## argF' N-succinylornithine carbamoyltransferase, Bacteroides thetaiotaomicron

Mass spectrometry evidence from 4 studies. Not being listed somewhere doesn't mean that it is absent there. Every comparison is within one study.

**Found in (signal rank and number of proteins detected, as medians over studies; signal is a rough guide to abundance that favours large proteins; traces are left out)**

cultured cells (Bacteroides thetaiotaomicron with Agathobacter rectalis); rank 280 of 2000 (1 study)
cultured cells; rank 360 of 1900 (4 studies, 320 to 660)

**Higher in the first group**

whole cells of Bacteroides thetaiotaomicron VPI-5482; BT1221 (G6PDH) deletion vs wild type: 2.1x (n=6)